HVO_1396 FAD-dependent oxidoreductase (homolog to geranylgeranyl reductase), Haloferax volcanii

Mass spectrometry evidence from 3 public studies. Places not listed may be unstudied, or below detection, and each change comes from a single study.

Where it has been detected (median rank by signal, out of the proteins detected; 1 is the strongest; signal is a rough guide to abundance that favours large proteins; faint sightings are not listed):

• cultured cells | no. 270 of 2100 (2 studies, 170 to 370)

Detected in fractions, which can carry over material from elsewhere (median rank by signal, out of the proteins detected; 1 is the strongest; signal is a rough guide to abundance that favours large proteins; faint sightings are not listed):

• cultured cells, soluble fraction | no. 370 of 2200 (1 study)
• cultured cells, membranes | no. 390 of 2200 (1 study)